Sus scrofa HGH1 Protein HGH1 homolog

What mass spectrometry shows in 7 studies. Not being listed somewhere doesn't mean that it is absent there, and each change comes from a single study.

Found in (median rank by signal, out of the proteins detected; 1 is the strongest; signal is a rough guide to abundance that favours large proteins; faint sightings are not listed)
pancreatic ductal organoids: no. 2500 of 8300 (1 study)
pancreas: no. 2400 of 6500 (2 studies, 1800 to 3100)
granulosa cells: no. 2200 of 4300 (1 study)
liver: no. 3300 of 5600 (1 study)
cerebral cortex: no. 3100 of 4600 (1 study)

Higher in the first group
longissimus dorsi muscle of large-body Lijiang pigs; 6 months vs 0 months old, large-body Lijiang pigs: 1.8x (n=3)